## Tyw1 S-adenosyl-L-methionine-dependent tRNA 4-demethylwyosine synthase TYW1 in Mus musculus [Q8BJM7]

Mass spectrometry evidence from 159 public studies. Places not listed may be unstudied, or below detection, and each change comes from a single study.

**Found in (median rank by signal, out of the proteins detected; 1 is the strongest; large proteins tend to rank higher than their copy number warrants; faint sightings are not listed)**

- cardiac outflow tract | no. 1100 of 6200 (1 study)
- thoracic aorta | no. 2000 of 7900 (1 study)
- B cells | no. 2000 of 7500 (1 study)
- colon | no. 2300 of 9400 (2 studies, 1600 to 3100)
- KP-1 cells | no. 1500 of 3600 (1 study)
- N9 microglia | no. 2000 of 6300 (1 study)
- MH22a cells | no. 2000 of 6300 (1 study)
- mini-oocytes | no. 2000 of 6000 (1 study)
- full-grown oocytes | no. 1700 of 4200 (1 study)
- ML-1 cells | no. 2300 of 7000 (1 study)
- hepatocytes | no. 2500 of 7100 (2 studies, 1800 to 3200)
- KPK cells | no. 1800 of 3700 (1 study)
- oocytes | no. 2100 of 4700 (2 studies, 2000 to 2200)
- Neuro-2a cells | no. 2700 of 7200 (2 studies, 1800 to 3600)
- gastric epithelial cells | no. 2200 of 4400 (1 study)
- E0771 cells | no. 2800 of 6000 (1 study)
- hepatoma cells | no. 3400 of 8600 (1 study)
- Y1 cells | no. 2100 of 3400 (1 study)
- blood progenitor cells | no. 3400 of 8300 (1 study)
- striatum | no. 3300 of 7800 (1 study)
- Hepa 1-6 cells | no. 3300 of 7800 (1 study)
- NSC-34 cells | no. 3000 of 6300 (1 study)
- cortical astrocytes | no. 3200 of 6500 (1 study)
- microglia | no. 3600 of 8500 (2 studies, 3000 to 4300)
- B16-F10 cells | no. 3400 of 7400 (1 study)
- lymph node T cells | no. 3400 of 7000 (1 study)
- MIN6 cells | no. 3700 of 8300 (1 study)
- embryo | no. 3000 of 5400 (2 studies, 2900 to 3200)
- retina | no. 3600 of 7500 (2 studies, 2800 to 4400)
- mIMCD-3 cells | no. 3000 of 5100 (2 studies, 2800 to 3100)
- neuroblastoma tumor | no. 3800 of 8200 (2 studies, 3700 to 3900)
- immortalized macrophages | no. 2900 of 4900 (1 study)
- podocytes | no. 3600 of 7400 (1 study)
- embryonic stem cells | no. 3200 of 5600 (15 studies, middle half 2700 to 3700)
- IMG microglial cells | no. 3800 of 7700 (2 studies, 3100 to 4400)
- gonadal adipose tissue | no. 3500 of 6400 (1 study)
- colon epithelial cells | no. 3700 of 7300 (2 studies, 3000 to 4400)
- spermatogonia | no. 3400 of 5900 (2 studies, 2600 to 4200)
- round spermatids | no. 3700 of 7000 (1 study)
- sperm | no. 2900 of 4200 (1 study)
- gastruloids | no. 3300 of 5500 (1 study)
- CD8+ T cells | no. 3700 of 6900 (7 studies, 2700 to 4700)
- late 1-cell embryo | no. 3200 of 5200 (2 studies, 3200 to 3300)
- Th17 cells | no. 3500 of 6000 (1 study)
- large intestine | no. 3900 of 7300 (1 study)
- testis | no. 4200 of 8600 (3 studies, 1500 to 5800)
- kidney tubules | no. 3500 of 6100 (2 studies, 3500 to 3600)
- activated B cells | no. 4000 of 7800 (2 studies, 3700 to 4400)
- Th2 cells | no. 3900 of 7200 (2 studies, 3300 to 4400)
- preCFU-E bone marrow progenitors | no. 3100 of 4400 (1 study)
- liver | no. 3800 of 6700 (22 studies, middle half 3300 to 4100)
- immortalized bone marrow-derived macrophages | no. 3500 of 5700 (2 studies, 3300 to 3700)
- spinal cord macrophages | no. 4300 of 8400 (1 study)
- cytotoxic T cells | no. 3800 of 6800 (3 studies, 3700 to 4100)
- stomach | no. 4100 of 7700 (2 studies, 2700 to 5600)
- MEF cells | no. 3400 of 5100 (1 study)
- pluripotent stem cells | no. 3900 of 7000 (1 study)
- anterior presomitic mesoderm | no. 4100 of 7500 (1 study)
- γδT17 cells | no. 3700 of 6100 (1 study)
- gonadal white adipocytes | no. 4200 of 7600 (1 study)
- visceral adipose tissue | no. 4500 of 8700 (1 study)
- ovary | no. 3700 of 5900 (1 study)
- AML cells | no. 3600 of 5600 (1 study)
- Ba/F3 cells | no. 3400 of 4900 (1 study)
- spinal cord stem cell cultures | no. 4200 of 7700 (1 study)
- CD4+ T cells | no. 4200 of 7400 (2 studies, 4100 to 4300)
- LLC cells | no. 3600 of 5500 (1 study)
- posterior presomitic mesoderm | no. 4200 of 7400 (1 study)
- pancreatic cancer cells | no. 4200 of 7100 (1 study)
- head | no. 3800 of 5800 (1 study)
- thymus | no. 4400 of 7900 (2 studies, 4200 to 4700)
- bone marrow inflammatory monocytes | no. 4100 of 6700 (1 study)
- BMA3.1A7 cells | no. 3700 of 5500 (1 study)
- CGR8 cells | no. 3900 of 6000 (1 study)
- T cells | no. 4200 of 6800 (2 studies, 3100 to 5200)
- bone marrow | no. 4400 of 7600 (2 studies, 3700 to 5200)
- somites | no. 4400 of 7500 (1 study)
- subcutaneous adipose tissue | no. 4800 of 8700 (1 study)
- MutuDC cells | no. 4100 of 6400 (1 study)
- brown adipose tissue | no. 4600 of 7900 (1 study)
- fibroblasts | no. 4600 of 7900 (1 study)
- brain endothelial cells | no. 4500 of 7200 (1 study)
- embryonic fibroblasts | no. 4400 of 6900 (10 studies, middle half 4200 to 4600)
- glomeruli | no. 5400 of 9700 (1 study)
- hematopoietic progenitor cells | no. 4500 of 6600 (1 study)
- kidney | no. 4600 of 6700 (4 studies, 3800 to 5100)
- spleen | no. 5100 of 8500 (4 studies, 3500 to 6300)
- spermatocytes | no. 4700 of 7000 (1 study)
- lung | no. 5600 of 9700 (1 study)
- embryo head | no. 4900 of 7400 (1 study)
- brain | no. 5900 of 11000 (1 study)
- NIH-3T3 cells | no. 4800 of 6800 (1 study)
- bone marrow-derived macrophages | no. 5500 of 8000 (2 studies, 5200 to 5700)

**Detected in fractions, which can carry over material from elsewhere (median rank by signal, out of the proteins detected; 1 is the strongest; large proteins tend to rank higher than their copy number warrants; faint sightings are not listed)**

- bone marrow, membranes | no. 2300 of 8900 (1 study)

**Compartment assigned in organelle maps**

- endoplasmic reticulum and golgi apparatus | E14TG2a cells
- endoplasmic reticulum | cortical neurons

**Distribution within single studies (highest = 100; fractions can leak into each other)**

- liver 100, kidney 76, brain 54
- stomach 100, large intestine 67, spleen 66, gonadal adipose tissue 64, down to brain 23

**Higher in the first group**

- primary B cells from mouse lymph nodes, activated in culture; LPS + IL-4 stimulation vs naive: 5.8x (n=3)
- primary B cells from mouse lymph nodes; activated vs naive: 3x (n=3)
- CD19+ B cells sorted from lymph nodes of adult C57BL/6 mice; LPS and IL-4 (24 h) vs naive: 1.9x (n=3)
- B cells purified from lymph nodes of adult C57BL/6 mice; anti-CD40 + IL-4 (40 h) vs naive: 3x (n=3)
- B cells purified from lymph nodes of adult C57BL/6 mice; anti-IgM (40 h) vs naive: 4x (n=3)
- B cells purified from lymph nodes of adult C57BL/6 mice; anti-IgM + anti-CD40 (40 h) vs naive: 3.8x (n=3)
- B cells purified from lymph nodes of adult C57BL/6 mice; anti-IgM + anti-CD40 + IL-4 (40 h) vs naive: 3.6x (n=3)
- B cells purified from lymph nodes of adult C57BL/6 mice; anti-IgM + IL-4 (40 h) vs naive: 3.5x (n=3)
- mouse Ba/F3 pro-B cells expressing JAK2 V617F; Ybx1 shRNA knockdown vs non-targeting shRNA: 1.6x (n=4)
- CD8+ T cells from wild-type mice; CD3/CD28 stimulation for 48 h vs not stimulated, Foxk1 knockout: 2x (n=4)
- mouse embryonic stem cell-derived gastruloids; 72 h vs 0 h: 1.7x (n=3)
- mouse embryonic stem cell-derived gastruloids; 96 h vs 0 h: 1.6x (n=3)
- mouse embryonic stem cell-derived gastruloids; 120 h vs 0 h: 1.6x (n=3)
- mouse macrophages in culture; Neisseria OMVs (50 µg/mL, 24 h) vs PBS: 4.6x (n=3)
- CD11b-positive microglia isolated from cerebrum of mice; APP NL-G-F knock-in vs wild type, 12 months old: 2.7x (n=3)
- mouse RAW264.7 macrophage cell line; IFN-γ and LPS (24 h) vs untreated: 3.6x (n=3, technical repeats)
- sorted male germ cells from mouse testis; early pachytene vs zygotene spermatocytes: 1.6x (n=3)

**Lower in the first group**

- primary B cells from mouse lymph nodes; MYCi361 vs untreated, both activated: 1.9x (n=3)
- splenic CD23+ B cells from mice, purified and stimulated in vitro; TLR9 ligand added vs none, in wild-type B cells stimulated with anti-IgM and anti-CD40: 1.6x (n=4)
- splenic CD23+ B cells from mice, purified and stimulated in vitro; TLR9 ligand added vs none, in Rock1 knockout B cells stimulated with anti-IgM and anti-CD40: 1.7x (n=4)
- primary CD4+ T cells from mice transduced with a Foxk1 vector vs primary CD4+ T cells from mice transduced with an empty vector; FOXK1 overexpression vs empty vector, both activated with CD3/CD28 for 48 h: 1.7x (n=4)
- decellularized extracellular matrix of colon from mice; DSS colitis day 80 vs healthy: 1.6x (n=5)
- mouse Hepa1-6 hepatoma cells; 6-AN/Cys@ZIF-8 (24 h) vs untreated: 1.7x (n=4)
- mini-gut organoids grown from mouse Lgr5+ intestinal stem cells in Matrigel; differentiated enterocyte-like state (Wnt inhibition with IWP-2) vs crypt-like state (Wnt stimulation with CHIR99021): quantified only in crypt-like (n=3)
- mini-gut organoids grown in Matrigel from mouse Lgr5+ intestinal stem cells; differentiated (Wnt inhibition, IWP-2) vs crypt-like (Wnt stimulation, CHIR99021): quantified only in Crypt-like (n=3)
- mouse oocytes and preimplantation embryos; late 2-cell embryo vs late 1-cell embryo: 3x (n=3)
- cultured primary mouse mast cells; IL-4 vs untreated: 1.9x (n=4)
- cultured primary mouse mast cells; IgE and IL-4 vs untreated: 1.8x (n=4)
- cultured primary mouse mast cells; IL-4 and IL-33 vs untreated: 1.7x (n=4)
- cultured primary mouse mast cells; IgE, IL-4 and IL-33 vs untreated: 1.5x (n=4)
- MutuDC dendritic cell line from mouse; CpG vs mock: 3.7x (n=3)
- primary myoblasts isolated from mouse gastrocnemius muscle and expanded in culture; ERK inhibitor (24 h) vs DMSO: quantified only in DMSO control (n=3)

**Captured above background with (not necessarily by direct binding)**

- anti-FLAG pull-downs from Eif4a2-knockout mouse embryonic stem cells; FLAG-Eif4a2 PTC pull-down vs empty FLAG vector: quantified only in Eif4a2 PTC (n=3)

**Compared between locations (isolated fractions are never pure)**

- Mus musculus; kidney vs brain: 1.4x higher (n=2)
- Mus musculus; liver vs brain: 1.8x higher (n=2)